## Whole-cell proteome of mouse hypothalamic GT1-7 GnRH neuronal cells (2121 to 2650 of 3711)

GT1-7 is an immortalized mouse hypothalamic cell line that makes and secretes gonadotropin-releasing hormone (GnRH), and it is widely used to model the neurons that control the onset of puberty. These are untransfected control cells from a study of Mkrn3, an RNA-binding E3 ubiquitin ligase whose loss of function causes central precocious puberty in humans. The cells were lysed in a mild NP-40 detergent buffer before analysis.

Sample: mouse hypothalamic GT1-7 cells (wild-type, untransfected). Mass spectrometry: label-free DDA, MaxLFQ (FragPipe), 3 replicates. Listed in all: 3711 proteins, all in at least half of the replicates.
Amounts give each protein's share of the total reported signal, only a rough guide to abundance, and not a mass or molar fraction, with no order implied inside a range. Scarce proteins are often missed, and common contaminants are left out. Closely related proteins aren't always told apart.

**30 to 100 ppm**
Aaas; Aak1; Aarsd1; Abhd11; Abi1; Abi2; Acap2; Aco1; Acox3; Acsl3; Actl6a; Adissp; Afg3l1; Akap8; Akt1s1; Aldh5a1; Alg2; Ampd2; Ampd3; Anapc2; Ankrd17; Anln; Aplp2; Araf; Arg1; Arhgap17; Arhgap5; Arhgef1; Arhgef10.
Arih1; Arl2; Arl6; Armcx2; Arrb1; Arsa; Asf1b; Atg5; Atp6v0a1; Atxn2; Babam2; Bckdha; Bckdhb; Bicd2; Birc6; Bod1l; Bphl; Bpnt2; Brd4; Btd; Bud31; Camlg; Capn1; Capn6; Cc2d1a; Cc2d1b; Ccar1; Ccdc93; Ccna2.
Cd44; Cdc5l; Cdkn2aip; Cert1; Cggbp1; Chaf1b; Chchd1; Chchd4; Chd4; Chid1; Chlsn; Chm; Chmp2b; Chordc1; Chtf18; Clasp1; Clip1; Cln5; Clpb; Cmc2; Cmtr1; Coa6; Coasy; Col6a1; Commd4; Commd9; Cops7b; Coq7; Cpped1.
Cpsf7; Creb1; Crk; Cryzl1; Csad; Csk; Ctdp1; Cttnbp2nl; Cul2; Cul4a; Cx3cl1; Cyrib; D8Ertd738e; Dap3; Dbn1; Dbt; Dguok; Dhcr7; Dhodh; Dhrs13; Dhx29; Dimt1; Dipk2a; Dlgap4; Dnajc11; Dnajc19; Dnajc2; Dner; Dock11.
Dock5; Dohh; Drap1; Drg1; Dsp; Dtd1; Ecel1; Eefsec; Elp4; Emc3; Endod1; Enoph1; Eogt; Ephb4; Ercc6l; Exoc1; Exoc4; Exosc1; Exosc2; Exosc6; Exosc8; Fahd1; Fam107b; Fam136a; Far1; Fbl; Fcho2; Flii; Flrt3.
Fn1; Fndc3b; Fntb; Fto; Fuom; Fxn; Fxr2; Fyco1; Fzd2; Gabpa; Gadd45gip1; Gapvd1; Gatd1; Gbp2; Gcdh; Gga2; Ghitm; Gins2; Gins4; Glt8d2; Gna13; Gnai3; Gnaq; Gnpda1; Gnpda2; Gnpnat1; Golga2; Gphn; Gpsm1.
Gpx4; Grcc10; Grhpr; Gripap1; Gstm2; Gtf2b; Gtf2e2; Gtf2i; Gtpbp6; H6pd; Hars2; Hax1; Hdac2; Hmbs; Hmgcs1; Hmgn1; Hmgn2; Hnrnpdl; Hnrnpul2; Hook3; Hpcal1; Hs1bp3; Hs2st1; Hsbp1; Hscb; Idi1; Ifi35; Impa2; Impdh1.
Irf2bpl; Irf3; Irgq; Ivns1abp; Jak1; Jmy; Jup; Kank2; Kdsr; Kiaa2013; Kif2a; Kif4; Kifc1; Kpna6; Kras; Lancl1; Lancl2; Larp7; Lars2; Lclat1; Lhpp; Lig3; Lmnb1; Lrrc40; Lss; Lyar; Macf1; Macrod1; Mad1l1.
Mad2l1; Man2b1; Manba; Manbal; Map1a; Map2k3; Map2k4; Map7d1; Mapkapk2; Mapre2; Marchf5; Mat2b; Matr3; Mcmbp; Mcoln1; Mff; Mia3; Minpp1; Morf4l2; Mospd1; Mov10; Mrpl1; Mrpl11; Mrpl14; Mrpl21; Mrpl22; Mrpl28; Mrpl3; Mrpl37.
Mrpl38; Mrpl49; Mrpl50; Mrps11; Mrps12; Mrps15; Mrps17; Mrps2; Mrps26; Mrps27; Mrps28; Mrps30; Mrps5; Mrps6; Mrrf; Mrtfb; Mtfr1l; Mtres1; Mvp; Myo1c; Myo6; Ncbp1; Ncbp2; Ndc1; Nde1; Ndst1; Ndufa11; Ndufa3; Ndufaf5.
Ndufb6; Ndufs5; Ndufs8; Nectin2; Nemf; Nfkb1; Nipsnap3b; Nop56; Nr3c1; Nub1; Nucks1; Nudcd1; Nudcd3; Nudt16l1; Numbl; Nup155; Nup35; Nup54; Ocrl; Oga; Ogfod3; Osbpl11; Osbpl8; Osbpl9; Otud4; Oxr1; MLV-related proviral Env polyprotein (P10404); P2rx4; P4ha2.
Pabpn1; Pak3; Pak4; Pam; Pank4; Parm1; Parn; Pcbd2; Pcbp3; Pde6d; Pdpr; Pecr; Pex11b; Pex19; Pex5; Phf6; Phldb2; Phospho1; Pi4k2a; Pih1d1; Pkn1; Pkp2; Pla2g15; Plcg1; Plekho2; Plin4; Plxna1; Poglut2; Pold2.
Pole3; Polr2h; Ppat; Ppm1b; Ppm1e; Ppp1r18; Ppp1r8; Ppp2r2a; Ppp2r5a; Ppp4r2; Ppp4r3a; Ppp6r3; Ppwd1; Prcp; Prkar2a; Prkcd; Prpf3; Prpf4; Ptbp3; Ptcd3; Ptges2; Ptgfrn; Ptgr2; Ptpra; Ptprs; Pum2; Pus7; Pxylp1; Pym1.
Splicing factor C9orf78 homolog (Q3TQI7); Uncharacterized protein KIAA1143 homolog (Q8K039); UPF0235 protein C15orf40 homolog (Q9CRC3); Rab22a; Rab23; Rab4b; Rab8b; Rabgap1; Ranbp9; Rb1cc1; Rbm14; Rbms2; Relch; Rfc1; Rhox5; Rida; Rilpl1; Rnaseh2a; Rnaseh2c; Rnf114; Rnf213; Rnmt; Rpia; Rps6ka4; Rsl1d1; S100a11; Sars2; Sdhd; Sdsl.
Sec11c; Sec23ip; Serhl; Serpinf1; Sf3b1; Sf3b6; Sfr1; Sigmar1; Sil1; Skic8; Slc12a4; Slc12a9; Slc15a4; Slc23a2; Slc27a3; Slc33a1; Slc39a10; Slc39a6; Slc44a1; Slc5a3; Slk; Smad4; Smap1; Smap2; Smc3; Smpd4; Snap29; Snrpb2; Snx8.
Spag7; Spryd7; Srpk2; Srrm1; Ssu72; Stam2; Stau1; Stim1; Strip1; Strn; Stx6; Sympk; Tacc3; Taco1; Tagln3; Tbcd; Tbl1x; Tbl2; Tcerg1; Tdrkh; Thsd7a; Thumpd1; Thyn1; Tiprl; Tmed3; Tmem11; Tmem126a; Tmem214; Tmem9.
Tmlhe; Tnks1bp1; Tnpo2; Top1; Tor1a; Tor1b; Tprg1l; Trappc1; Trappc4; Trappc5; Trappc6b; Trim3; Trim59; Trip10; Trir; Tspan14; Tspan6; Tsr2; Tssc4; Tubgcp2; Tulp3; Txlna; Txndc16; Txndc9; Uap1l1; Ube2g2; Ube2t; Ube3a; Ube3c.
Ubl7; Ublcp1; Ubr4; Ubxn6; Uck1; Ufl1; Unc119b; Unc5b; Uqcc1; Urod; Usp15; Usp4; Vasn; Vasp; Vma12; Vps26b; Vps28; Vps33a; Vps36; Vps4a; Wasf2; Washc2; Wasl; Wbp11; Wbp2; Wdr26; Wdr5; Wfs1; Wipi2.
Wwox; Xpo7; Xxylt1; Yap1; Yme1l1; Zc3h15; Zdhhc13; Zfpl1.